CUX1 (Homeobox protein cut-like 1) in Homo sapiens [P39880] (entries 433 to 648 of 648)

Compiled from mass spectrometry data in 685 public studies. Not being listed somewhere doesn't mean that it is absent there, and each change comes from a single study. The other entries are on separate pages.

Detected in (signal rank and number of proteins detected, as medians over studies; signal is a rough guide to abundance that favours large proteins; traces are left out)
brain endothelial cells  no. 5900 of 8500 (1 study)

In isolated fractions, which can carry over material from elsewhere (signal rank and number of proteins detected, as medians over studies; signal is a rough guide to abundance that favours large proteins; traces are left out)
REH cells, nucleus  no. 140 of 1400 (1 study)
fibroblasts, nucleus  no. 640 of 6600 (1 study)
fibroblasts, nucleus (Homo sapiens with Murine respirovirus)  no. 660 of 6600 (1 study)
HEK293T cells, REEP5-positive ER membrane vesicles  no. 580 of 3700 (1 study)
HEK293T cells, lysosomes  no. 560 of 2600 (1 study)
HEK293 cells, chromatin  no. 740 of 4500 (1 study)
HEK293T cells, mitochondria  no. 600 of 2700 (1 study)
A549 cells, early endosomes (Homo sapiens with Influenza A virus)  no. 1100 of 7400 (1 study)
PC-3 cells, membranes  no. 840 of 4600 (1 study)
fibroblasts, organelles  no. 1100 of 6700 (1 study)
K562 cells, lysosomes  no. 860 of 3700 (1 study)
ARPE-19 cells, early endosomes  no. 730 of 2600 (1 study)
rhabdomyosarcoma cells, membranes  no. 970 of 4500 (1 study)
fibroblasts, organelles (Homo sapiens with Murine respirovirus)  no. 1200 of 6700 (1 study)
RPE1 cells, chromatin  no. 1100 of 4600 (1 study)
glioblastoma cells, mitochondria-associated membranes  no. 1400 of 7500 (1 study)
Huh7 cells, nucleus  no. 1100 of 4200 (1 study)
K562 cells, lysosomal insoluble fraction  no. 1100 of 3600 (1 study)
neuroblastoma xenograft, plasma membrane  no. 1200 of 4500 (1 study)
HEK293T cells, microsomes  no. 1500 of 6400 (1 study)
SK-N-AS cells, plasma membrane  no. 1300 of 4400 (1 study)
K562 cells, NP-40-soluble fraction  no. 1500 of 5400 (1 study)

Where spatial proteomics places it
Golgi apparatus  U2OS cells, CFBE41o- cells
chromatin  U2OS cells, A549 cells
golgi apparatus  HEK293 cells, SGBS adipocytes, CFBE41o- cells

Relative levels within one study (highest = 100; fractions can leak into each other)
MCF7 cells 100, LCC2 cells 82, SK-BR-3 cells 73, HCC1187 cells 69, down to BT-549 cells 43
MCF7 cells 100, HCC1419 cells 72, MDA-MB-157 cells 61, SUM149PT cells 56, down to T47D cells 45
SUM185PE cells 100, HCC1599 cells 90, HCC1937 cells 68, MDA-MB-468 cells 57, down to HCC2157 cells 38
foreskin fibroblasts 100, embryoid bodies 62, induced pluripotent stem cells 56
HT-29 cells 100, RKO cells 88, induced pluripotent stem cells 51
foreskin fibroblasts 100, embryoid bodies 61, embryonic stem cells 53
RS4;11 cells 100, NB4 cells 89, HEL92.1.7 cells 82, PLB-985 cells 77, down to SIG-M5 cells 22
COG-LL-402h cells 100, COG-LL-355h cells 98, NALL-1 cells 82, Kasumi-9 cells 80, down to CCRF-SB cells 20
pelvis 100, skull 55, vertebra 43
RPE1 cells 100, HEK293T cells 85, U2OS cells 69, HCT116 cells 57
SNU-387 cells 100, SNU-182 cells 94, PH5CH hepatocytes 43, Huh7 cells 42, down to HLF cells 17
MCF7 cells 100, LPS141 cells 57, A431 cells 53, K562 cells 51, down to SK-MEL-147 cells 30
SNU-387 cells 100, SNU-182 cells 94, PH5CH cells 43, Huh7 cells 42, down to HLF cells 17
NCI-H1437 cells culture medium 100, NCI-H1975 cells culture medium 54, NCI-H23 cells culture medium 30
fractions of HEK293T cells: REEP5-positive ER membrane vesicles 100, microsomes 34, whole 24

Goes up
PTGES3 CRISPRi knockdown vs control sgRNA [human 22Rv1 prostate cancer cells expressing CRISPRi]: 1.8x (n=3)
CR-1-31-B (10 nM, 36 h) vs DMSO [human A375 melanoma cells]: 1.5x (n=4)
triple-negative breast tumor vs matched adjacent non-tumor tissue [surgically resected breast tissue from patients with triple-negative breast cancer]: 1.8x (n=9)
STM METTL3 inhibitor vs DMSO [cultured human cells]: 1.4x (n=4)
gefitinib-resistant HCC827/GR vs parental HCC827 [human HCC827 lung adenocarcinoma cells]: 3.7x (n=3)
cPDS vs untreated [human HEK293T cells]: 1.5x (n=5)
LYSET knockout vs wild type [lysosomes purified from human HEK293T cells]: 4.2x (n=3)
MARCHF6 knockout vs non-targeting control [human HEK293T cells]: 1.5x (n=3)
day 17 of differentiation vs day 0 [human induced pluripotent stem cells differentiated into keratinocytes in culture]: 1.8x (n=5)
passage 0 vs day 17 of differentiation [human induced pluripotent stem cells differentiated into keratinocytes in culture]: 1.6x (n=5)
day 5 vs day 3 of doxycycline-induced NGN3 differentiation [human NGN3-inducible iPSC-derived neurons (NGN3m line) differentiated in culture]: 2.4x (n=3)
day 11 of differentiation vs day 0 iPSCs [human Ff-I01 iPSCs differentiated into hepatocyte-like cells in 2D culture]: 1.4x (n=3)
day 13 of differentiation vs day 0 iPSCs [human Ff-I01 iPSCs differentiated into hepatocyte-like cells in 2D culture]: 1.8x (n=3)
day 17 of differentiation vs day 0 iPSCs [human Ff-I01 iPSCs differentiated into hepatocyte-like cells in 2D culture]: 2.6x (n=2)
day 21 of differentiation vs day 0 iPSCs [human Ff-I01 iPSCs differentiated into hepatocyte-like cells in 2D culture]: 2x (n=3)
ATP6V1E1 knockdown vs non-targeting control [lysosomes isolated by Lyso-IP from human K562 CRISPRi cells (total lysosomal extract)]: 1.4x (n=3)
hepatocellular carcinoma tumor vs adjacent non-tumor tissue [liver tissue from patients with hepatocellular carcinoma]: 1.9x (n=124)
TGF-β1 (10 days) vs untreated [human MCF10A cells]: 1.5x (n=2)
radioresistant vs parental (radiosensitive) [human MDA-MB-231 triple-negative breast cancer cells]: 1.6x (n=3)
hydroxychloroquine vs water control [human MIA PaCa-2 pancreatic cancer cells]: quantified only in HCQ (n=3)
WEHI-092 (10 µM, 24 h) vs DMSO [human MiaPaCa-2 pancreatic cancer cells]: 1.6x (n=5)
doxycycline-induced EWSR1-FLI1 knockdown vs untreated [human RD-ES Ewing sarcoma cells with doxycycline-inducible EWSR1-FLI1 shRNA]: 1.5x (n=3)

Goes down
thalidomide-degrader-resistant vs parental [human A1847 ovarian cancer cells]: 1.8x (n=4)
cortical organoids (IDMA medium) vs undifferentiated iPSCs [10-week cortical organoids differentiated from human induced pluripotent stem cells vs human induced pluripotent stem cells (UCLiOO017-A-1 line)]: 2.6x (n=3)
neoplastic parenchyma vs histologically healthy acinar parenchyma [microdissected parenchymal regions of pancreas from pancreatic ductal adenocarcinoma patients]: 6.9x (n=9)
5 µM FRB56 vs untreated [patient-derived GNS166 glioma stem cells cultured as adherent neural stem cell cultures]: 1.8x (n=4)
14 days on 2D polystyrene vs day 0 [CD34-positive hematopoietic stem cells from mobilized peripheral blood of healthy donors, expanded in vitro]: 1.5x (n=4)
dengue virus 2 infection vs mock, in empty-vector control cells [human Huh7.5 hepatoma cells transduced with lentivirus]: 1.7x (n=5)
day 7 of neuronal induction vs undifferentiated iPSCs [human iPSC-derived cells carrying doxycycline-inducible NGN2, cultured feeder-free]: 2.1x (n=3)
day 14 of neuronal induction vs undifferentiated iPSCs [human iPSC-derived cells carrying doxycycline-inducible NGN2, cultured feeder-free]: 1.9x (n=3)
day 7 of neuronal differentiation vs undifferentiated iPSCs [human KOLF2.1J iPSCs differentiated into neurons in culture]: 3.7x (n=5)
day 10 of neuronal differentiation vs undifferentiated iPSCs [human KOLF2.1J iPSCs differentiated into neurons in culture]: 3.2x (n=5)
day 14 of neuronal differentiation vs undifferentiated iPSCs [human KOLF2.1J iPSCs differentiated into neurons in culture]: 11x (n=5)
day 28 of neuronal differentiation vs undifferentiated iPSCs [human KOLF2.1J iPSCs differentiated into neurons in culture]: 110x (n=5)
day 3 vs day 0 of doxycycline-induced NGN3 differentiation [human NGN3-inducible iPSC-derived neurons (NGN3m line) differentiated in culture]: 2.2x (n=3)
chronic BRAF-inhibitor resistant vs parental, both DMSO-treated [human K029A melanoma cells]: 1.4x (n=3)
STARD7 shRNA knockdown vs control shRNA [human MCF7 breast cancer cells]: 2x (n=3)
long-term estrogen-deprived (LTED) vs parental, both serum-starved and unstimulated [human MCF7 breast cancer cells]: 2.5x (n=3)
long-term estrogen-deprived (LTED) cells in their own estrogen-free medium vs parental cells in normal medium [human MCF7 breast cancer cells]: 2.4x (n=3)
long-term estrogen deprivation vs parental regular medium [human MCF7 breast cancer cells]: 2.5x (n=3)
palbociclib (7 days) vs DMSO, in serum-containing medium [human MDA-MB-231 breast cancer cells]: 1.7x (n=2)
palbociclib (7 days) vs DMSO, serum-free medium for the last 24 h [human MDA-MB-231 breast cancer cells]: 1.6x (n=3)
doxycycline-induced CDS2 knockout vs DMSO vehicle [human OMM2.5 uveal melanoma cells expressing Cas9 with a doxycycline-inducible CDS2 sgRNA]: 1.4x (n=3)
day 8 vs day 0 of neuronal induction, 3D culture [human ReNcell neural stem cells differentiated into neurons]: 1.3x (n=2)
day 18 vs day 0 of neuronal induction, 3D culture [human ReNcell neural stem cells differentiated into neurons]: 1.7x (n=2)
enlarged cells vs contact-inhibited cells, both in palbociclib for 6 days [human RPE1 cells arrested in G1 with palbociclib]: 1.3x (n=3)
retinoic acid (7 days) vs vehicle [human SH-SY5Y neuroblastoma cells]: 1.6x (n=3)
retinoic acid then retinoic acid plus TPA in 3% FBS for 6 days vs undifferentiated [human SH-SY5Y neuroblastoma cells]: 1.6x (n=3)
day 60 vs day 40 [intact dorsal forebrain-enriched telencephalic organoids grown from human H9 embryonic stem cells]: 1.4x (n=3)

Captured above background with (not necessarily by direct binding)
N-terminal miniTurbo-SOX10 pull-down vs NLS-miniTurbo control [streptavidin pull-downs of biotinylated proteins from human A375 melanoma cells expressing miniTurbo-tagged SOX10 vs streptavidin pull-downs of biotinylated proteins from human A375 melanoma cells expressing nuclear-localized miniTurbo]: 6.9x (n=3)
BRD9-TurboID vs mCherry-TurboID control [streptavidin pull-downs of biotinylated proteins from human A549 cells expressing BRD9-TurboID vs streptavidin pull-downs of biotinylated proteins from human A549 cells expressing mCherry-TurboID]: 6.3x (n=3)
BirA*-TLK2 pull-down vs BirA* alone [streptavidin pull-downs of biotinylated proteins from human AD-293 cells transiently expressing BirA* fusions, grown with biotin]: 3.9x (n=9)
PU.1-BirA vs NLS-BirA [BirA fusion streptavidin pull-downs from human CTV-1 cells]: 3.9x (n=3)
PU.1 ΔQ-BirA vs NLS-BirA [BirA fusion streptavidin pull-downs from human CTV-1 cells]: 2.7x (n=3)
RING1B pull-down vs IgG control, cycling cells [anti-RING1B pull-downs from human fibroblasts vs anti-IgG pull-downs from human fibroblasts]: quantified only in Cycling RING1B (n=3)
BirA*-GR pull-down vs BirA* alone, both with dexamethasone [BioID streptavidin pull-downs of BirA*-GR from human Flp-In T-REx 293 cells vs streptavidin pull-downs of BirA* control from human Flp-In T-REx 293 cells]: 51x (n=2)
BirA*-GR pull-down vs BirA* alone, both vehicle-treated [BioID streptavidin pull-downs of BirA*-GR from human Flp-In T-REx 293 cells vs streptavidin pull-downs of BirA* control from human Flp-In T-REx 293 cells]: 9.3x (n=2)
PLPBP co-immunoprecipitation vs control IgG [co-immunoprecipitations from human HEK293 cells]: quantified only in PLPBP IP (n=4)
EHMT2-BirA*Flag pull-down vs BirA*Flag alone [streptavidin pull-downs from human HEK293 cells]: quantified only in EHMT2 BioID (n=3)
BirA*Flag-tLT330 pull-down vs BirA*Flag alone [streptavidin pull-downs from human HEK293 cells]: 5.3x (n=3)
tLT330-BirA*Flag pull-down vs BirA*Flag alone [streptavidin pull-downs from human HEK293 cells]: 9.9x (n=3)
anti-CCT3 IP vs mock IgG IP, nuclear fraction [pull-downs from the nuclear fraction of DSP-crosslinked human HEK293-F cells]: quantified only in nucleus CCT3 (n=4)
HDAC1-BirA* pull-down vs BirA*-NLS [streptavidin pull-downs from human HEK293T cells transiently expressing BirA* fusion proteins]: 3.5x (n=3)
BirA*-CoREST1 pull-down vs BirA*-NLS [streptavidin pull-downs from human HEK293T cells transiently expressing BirA* fusion proteins]: 2.5x (n=3)
TMEM192-3xHA vs TMEM192-2xFLAG IP, in parental cells [lysosome immunoprecipitations from human 293T cells expressing tagged TMEM192]: 7.5x (n=4)
TMEM192-3xHA vs TMEM192-2xFLAG IP, in TECPR2 mutant cells [lysosome immunoprecipitations from human 293T cells expressing tagged TMEM192]: 10x (n=4)
PSMA4-BirA* pull-down vs BirA* alone [streptavidin pull-downs from human HEK293T (Flp-In T-REx 293) cells with tetracycline-induced expression of the biotin ligase BirA*, grown with biotin]: 2.5x (n=4)
TurboID-FOXD1 pull-down vs TurboID alone [streptavidin pull-downs from human 293T cells expressing TurboID]: 6.8x (n=3)
TurboID-FOXN4 pull-down vs TurboID alone [streptavidin pull-downs from human 293T cells expressing TurboID]: quantified only in FOXN4 bait (n=3)
MAFG miniTurbo pull-down (DMSO) vs NLS-miniTurbo control [streptavidin pull-downs of biotinylated proteins from human HEK293T cells expressing miniTurbo fusions]: quantified only in MAFG DMSO (n=2)
ZNF746 miniTurbo pull-down (DMSO) vs NLS-miniTurbo control [streptavidin pull-downs of biotinylated proteins from human HEK293T cells expressing miniTurbo fusions]: 8.7x (n=3)
PLD3-FLAG pull-down vs untagged PLD3 control [anti-FLAG pull-downs from human HEK293T cells co-expressing PLD3 and FICD]: quantified only in PLD3-FLAG bait (n=3)
TOMM22-FLAG pull-down vs empty vector pull-down, both after tBu-PhoX crosslinking [anti-FLAG pull-downs from mitochondria of human HEK293T cells]: 3x (n=5)
POU5F1B-HA pull-down vs GFP control [anti-HA pull-downs from human HT29 colorectal cancer cells with doxycycline-induced transgene]: 2.3x (n=3)
mEGFP-SEC22B pull-down vs mEGFP alone pull-down [GFP-Trap pull-downs from lentivirally transduced human HUVECs]: quantified only in SEC22B-GFP (n=3)
FOXA1-BioID vs GFP-BioID [streptavidin pull-downs of BioID fusions from human LNCaP cells]: 5.9x (n=3)
H3K9me3-targeted ProtA-Turbo vs IgG-targeted control [streptavidin pull-downs after antibody-targeted ProtA-Turbo biotinylation in human MCF7 cells]: 2.3x (n=3)
ERα-Flag BAR without doxycycline vs with doxycycline (ERα-Flag silenced) [anti-Flag BAR pull-downs from human MCF7-Tet-Off cells with inducible ERα-Flag]: 3.3x (n=3)
ERα BAR vs no-primary-antibody control [BAR pull-downs from human MCF7 cells]: 5.4x (n=3)
IFNAR1-TurboID vs Lyn11-GFP-TurboID, both with IFN-α2 for 20 min [streptavidin pull-downs of biotinylated proteins from human MRC-5/hTERT lung fibroblasts expressing TurboID fusions]: quantified only in IFNAR1 20 min (n=3)
IFNAR1-TurboID vs Lyn11-GFP-TurboID, both with IFN-α2 for 60 min [streptavidin pull-downs of biotinylated proteins from human MRC-5/hTERT lung fibroblasts expressing TurboID fusions]: quantified only in IFNAR1 60 min (n=3)
IRF9-TurboID vs TurboID-GFP, both with IFN-α2 for 20 min [streptavidin pull-downs of biotinylated proteins from human MRC-5/hTERT lung fibroblasts expressing TurboID fusions]: 19x (n=3)
C/EBPα p42-BirA vs BirA alone [neutravidin pull-downs of biotinylated proteins from human NB4 cells expressing BirA ligase]: 20x (n=8)
C/EBPα p30-BirA vs BirA alone [neutravidin pull-downs of biotinylated proteins from human NB4 cells expressing BirA ligase]: 7.9x (n=4)
FOXA1-BioID vs GFP-BioID [streptavidin pull-downs of BioID fusions from human NCI-H660 cells]: quantified only in FOXA1 bait (n=3)
FOXA2-BioID vs GFP-BioID [streptavidin pull-downs of BioID fusions from human NCI-H660 cells]: quantified only in FOXA2 bait (n=3)
double-stranded ISD vs single-stranded ISD DNA [nucleic acid affinity pull-downs from lysates of human THP-1 cells]: 46x (n=3)
SMANTIS pulldown in NTC cells vs SMANTIS knockout cells [SMANTIS antisense-oligonucleotide pull-downs from UV-crosslinked human THP-1 monocytic cells]: 2.8x (n=4)
myc-BirA*-TLE1 proximity labelling vs myc-BirA* alone [streptavidin pull-downs from human U2OS cells expressing myc-BirA* constructs]: quantified only in TLE1 bait (n=2)
anti-SUMO2/3 IP vs control IgG IP, in SENP3 knockout cells [immunoprecipitates from human U2OS cells]: quantified only in KO SUMO2/3 IP (n=3)
APEX2-LC3B pull-down vs APEX2 alone [streptavidin pull-downs from VPS37A knockout human U-2 OS cells expressing FLAG-APEX2, starved for 90 min]: quantified only in APEX2-LC3B (n=3)
Rab3b-APEX2 pull-down vs NES-APEX2 pull-down [streptavidin pull-downs of biotinylated proteins from human umbilical vein endothelial cells (HUVEC)]: 3.4x (n=3)
SUMO2/3 pull-down vs IgG control pull-down, vehicle-treated [RIME chromatin pull-downs from human VCaP cells]: quantified only in SUMO DMSO vehicle (n=3)
AR pull-down vs normal rabbit serum control pull-down, both with DHT for 2 h [RIME chromatin pull-downs from human VCaP cells]: quantified only in AR DMSO DHT (n=3)
ZNF436-TurboID pull-down vs GFP control pull-down, both with biotin [streptavidin pull-downs from human embryonic stem cell-derived ventricular cardiomyocytes]: 3.9x (n=2)
TurboID-MAFG proximity labeling vs TurboID-NLS control [streptavidin pull-downs of biotinylated proteins from human WM164 melanoma cells expressing TurboID]: 4.5x (n=3)

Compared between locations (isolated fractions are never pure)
late vs early endosomes, infected without amphotericin B [Homo sapiens A549 cells]: 8.7x lower (n=3)
immune-enriched vs tumor-enriched cellular neighborhood [archival FFPE triple-negative breast cancer tissue, laser-microdissected cellular neighborhoods]: 2x higher (n=4)
nucleus vs cytosol, resting cells [Homo sapiens CD4+ T cells]: 6.3x higher (n=3)
nucleus vs cytoplasm in mock-infected cells [Homo sapiens cultured cells]: 85x higher (n=4)
fibroblasts vs iPSCs [Homo sapiens]: 1.8x higher (n=3)
foreskin fibroblasts vs H9 embryonic stem cells [Homo sapiens]: 1.5x higher (n=3)
foreskin fibroblasts vs HS980 embryonic stem cells [Homo sapiens]: 1.8x higher (n=3)
nuclear vs cytoplasmic fraction, mock-infected [Homo sapiens foreskin fibroblasts]: 2.8x higher (n=3)
nuclear fraction vs cytoplasmic fraction [Homo sapiens HEK293F cells]: 5.1x higher (n=4)
microsomes vs cell lysate [human HEK293T cells expressing cleavable epitope-tagged REEP5]: 1.3x higher (n=3)
HLE cells vs PH5CH hepatocytes [Homo sapiens]: 1.8x lower (n=3)
HT-29 cells vs iPSCs [Homo sapiens]: 2x higher (n=3)
nucleus vs whole cell input [human neural stem cells]: 2.8x higher (n=4)
hSYN1::dTomato+ neurons vs SOX2::EGFP+ progenitors at day 40 [Homo sapiens]: 1.4x lower (n=3)
hSYN1::dTomato+ neurons vs SOX2::EGFP+ progenitors at day 60 [Homo sapiens]: 1.7x lower (n=3)
hSYN1::dTomato+ neurons vs SOX2::EGFP+ progenitors at day 90 [Homo sapiens]: 1.4x lower (n=3)
RKO cells vs iPSCs [Homo sapiens]: 1.7x higher (n=3)
skull vs pelvis [Homo sapiens]: 1.8x lower (n=15)

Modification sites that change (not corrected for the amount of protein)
K852 acetylation (P39880): MS-275 (3 µM, 24 h) vs untreated [human HAP1 cells]: 1.5x higher (n=3)
K852 acetylation (P39880): catalytically inactive HDAC2 transgene vs wild type [human HAP1 cells]: 2.4x higher (n=3)
K852 acetylation (P39880): HDAC2 knockout with catalytically inactive HDAC2 vs wild type [human HAP1 cells]: 3.2x higher (n=3)
K852 acetylation (P39880): HDAC3 knockout with catalytically inactive HDAC3 vs wild type [human HAP1 cells]: 1.9x lower (n=3)
S1065 phosphorylation (P39880-3): rapamycin vs DMSO, both with anti-IgM [human BL-2 Burkitt lymphoma cells]: 1.9x lower (n=2)
S1069 phosphorylation (P39880): 10% serum (10 min) vs untreated [human ML-1 cells]: 5.1x lower (n=4)
S1069 phosphorylation (P39880): cisplatin for 24 h vs untreated, V5-CT45 cells [human OVCAR5 ovarian cancer cells]: 1.8x lower (n=4)
S1215 phosphorylation (P39880): 10% serum (10 min) vs untreated [human BT-474 cells]: 16x higher (n=4)
S1215 phosphorylation (P39880): 10% serum (10 min) vs untreated [human cardiac myocytes (HCM) in culture]: 17x higher (n=4)
S1215 phosphorylation (P39880): 10% serum (10 min) vs untreated [human DLD-1 cells]: 58x higher (n=4)
S1215 phosphorylation (P39880): 10% serum (10 min) vs untreated [human HaCaT cells]: 14x higher (n=4)
S1215 phosphorylation (P39880): 10% serum (10 min) vs untreated [human MIA PaCa-2 cells]: 3.5x higher (n=4)
S1215 phosphorylation (P39880): 10% serum (10 min) vs untreated [human ML-1 cells]: 7.4x higher (n=4)
S1216 phosphorylation (P39880): 10% serum (10 min) vs untreated [human HaCaT cells]: 32x higher (n=4)
S1216 phosphorylation (P39880): 10% serum (10 min) vs untreated [human ML-1 cells]: 1.6x higher (n=4)
S1226 phosphorylation (P39880-3): 30 min anti-IgM stimulation vs unstimulated, both with DMSO solvent [human BL-2 Burkitt lymphoma cells]: 1.9x higher (n=2)
S1226 phosphorylation (P39880-3): vvDD-IL2 vaccinia virus infection vs mock [human PANC-1 pancreatic carcinoma cells]: 2.5x higher (n=4)
S1231 phosphorylation (P39880-3): 30 min anti-IgM stimulation vs unstimulated, both with DMSO solvent [human BL-2 Burkitt lymphoma cells]: 1.8x higher (n=2)
S1237 phosphorylation (P39880): 10% serum (10 min) vs untreated [human BT-474 cells]: 6.2x lower (n=4)
S1237 phosphorylation (P39880): 10% serum (10 min) vs untreated [human DLD-1 cells]: 7.6x lower (n=4)
S1237 phosphorylation (P39880): 10% serum (10 min) vs untreated [human HaCaT cells]: 5.3x lower (n=4)
S1237 phosphorylation (P39880): 10% serum (10 min) vs untreated [human MIA PaCa-2 cells]: 65x lower (n=4)
S1237 phosphorylation (P39880): 10% serum (10 min) vs untreated [human ML-1 cells]: 3.8x lower (n=4)
S1237 phosphorylation (P39880): LB-100 (4 µM, 12 h) vs untreated [human SW-480 colorectal adenocarcinoma cells]: 1.8x lower (n=4)
S1296 phosphorylation (P39880-6): Salmonella infection (30 min) vs uninfected [human HCT116 cells]: 4.6x higher (n=3)
S1296 phosphorylation (P39880-6): Salmonella infection (2 h) vs uninfected [human HCT116 cells]: 2.2x higher (n=3)
S1296 phosphorylation (P39880-6): Salmonella infection for 2 h vs 30 min [human HCT116 cells]: 2.3x lower (n=3)
S1296 phosphorylation (P39880-6): long-term oestrogen deprivation (LTED) vs estradiol-supplemented wild type [human MCF7 breast cancer cells]: 8x higher (n=3)
S1321 phosphorylation (P39880): 10% serum (10 min) vs untreated [human cardiac myocytes (HCM) in culture]: 2.1x lower (n=4)
S1321 phosphorylation (P39880): 10% serum (10 min) vs untreated [human HepG2 cells]: 3.9x lower (n=4)
S1337 phosphorylation (P39880): DYRK1A(WT)-SFB overexpression vs parental [human RPE-1 retinal pigment epithelial cells]: 1.5x lower (n=4)
S1337 phosphorylation (P39880): kinase-dead DYRK1A(K188R)-SFB vs wild-type DYRK1A-SFB overexpression [human RPE-1 retinal pigment epithelial cells]: 1.5x higher (n=4)
S1344 phosphorylation (P39880-3): vvDD-IL2 vaccinia virus infection vs mock [human PANC-1 pancreatic carcinoma cells]: 1.6x higher (n=4)
S1348 phosphorylation (P39880-3): vvDD-IL2 vaccinia virus infection vs mock [human PANC-1 pancreatic carcinoma cells]: 1.5x higher (n=4)
S1465 phosphorylation (P39880-3): vvDD-IL2 vaccinia virus infection vs mock [human PANC-1 pancreatic carcinoma cells]: 2.2x higher (n=4)
S1471 phosphorylation (P39880): 10% serum (10 min) vs untreated [human cardiac myocytes (HCM) in culture]: 2.9x lower (n=4)
S1496 phosphorylation (P39880): 10% serum (10 min) vs untreated [human DLD-1 cells]: 1.8x higher (n=4)
S1496 phosphorylation (P39880): 10% serum (10 min) vs untreated [human HaCaT cells]: 7.1x higher (n=4)
S1496 phosphorylation (P39880): DYRK1A(WT)-SFB overexpression vs parental [human RPE-1 retinal pigment epithelial cells]: 1.5x higher (n=4)
S1496 phosphorylation (P39880): kinase-dead DYRK1A(K188R)-SFB vs wild-type DYRK1A-SFB overexpression [human RPE-1 retinal pigment epithelial cells]: 1.4x lower (n=4)
S420 phosphorylation (P39880-3): 30 min anti-IgM stimulation vs unstimulated, both with DMSO solvent [human BL-2 Burkitt lymphoma cells]: 2.6x lower (n=2)
S562 phosphorylation (Q13948): 30 min anti-IgM stimulation vs unstimulated, both with DMSO solvent [human BL-2 Burkitt lymphoma cells]: 1.9x higher (n=2)
S584 phosphorylation (Q13948): DYRK1B-SFB overexpression (doxycycline, 36 h) vs DYRK1B control line [human RPE1 epithelial cells]: 1.8x lower (n=2)
S584 phosphorylation (Q13948): kinase-dead DYRK1A(K188R)-SFB vs wild-type DYRK1A-SFB overexpression [human RPE-1 retinal pigment epithelial cells]: 1.7x lower (n=4)
S652 phosphorylation (P39880): 10% serum (10 min) vs untreated [human HaCaT cells]: 25x lower (n=4)
S652 phosphorylation (P39880): cisplatin for 24 h vs untreated, V5 control cells [human OVCAR5 ovarian cancer cells]: 1.6x lower (n=4)
S663 phosphorylation (P39880-3): vvDD-IL2 vaccinia virus infection vs mock [human PANC-1 pancreatic carcinoma cells]: 1.3x higher (n=4)
S674 phosphorylation (P39880-3): 30 min anti-IgM stimulation vs unstimulated, both with DMSO solvent [human BL-2 Burkitt lymphoma cells]: 1.6x higher (n=2)
S745 phosphorylation (P39880-3): vvDD-IL2 vaccinia virus infection vs mock [human PANC-1 pancreatic carcinoma cells]: 4.8x higher (n=4)
S745 phosphorylation (P39880-3): copanlisib (24 h) vs vehicle control (24 h) [human pancreatic ductal adenocarcinoma cells]: 1.6x lower (n=3)
S760 phosphorylation (P39880-3): vvDD-IL2 vaccinia virus infection vs mock [human PANC-1 pancreatic carcinoma cells]: 1.3x higher (n=4)
S872 phosphorylation (P39880-3): vvDD-IL2 vaccinia virus infection vs mock [human PANC-1 pancreatic carcinoma cells]: 3.5x higher (n=4)
S898 phosphorylation (P39880-3): 30 min anti-IgM stimulation vs unstimulated, both with DMSO solvent [human BL-2 Burkitt lymphoma cells]: 2.2x lower (n=2)
S909 phosphorylation (P39880): 10% serum (10 min) vs untreated [human BT-474 cells]: 36x lower (n=4)
S914 phosphorylation (P39880): 10% serum (10 min) vs untreated [human cardiac myocytes (HCM) in culture]: 5.7x higher (n=4)
S914 phosphorylation (P39880): 10% serum (10 min) vs untreated [human ML-1 cells]: 1.7x higher (n=4)
S927 phosphorylation (P39880-3): 30 min anti-IgM stimulation vs unstimulated, both with DMSO solvent [human BL-2 Burkitt lymphoma cells]: 1.7x higher (n=2)
T1071 phosphorylation (P39880): activation for 6 h vs unstimulated [human Jurkat T cells]: 1.7x lower (n=3)
T1071 phosphorylation (P39880): activation for 18 h vs unstimulated [human Jurkat T cells]: 1.6x lower (n=3)
T753 phosphorylation (P39880-3): 30 min anti-IgM stimulation vs unstimulated, both with DMSO solvent [human BL-2 Burkitt lymphoma cells]: 1.7x lower (n=2)
T905 phosphorylation (P39880): 10% serum (10 min) vs untreated [human BT-474 cells]: 11x lower (n=4)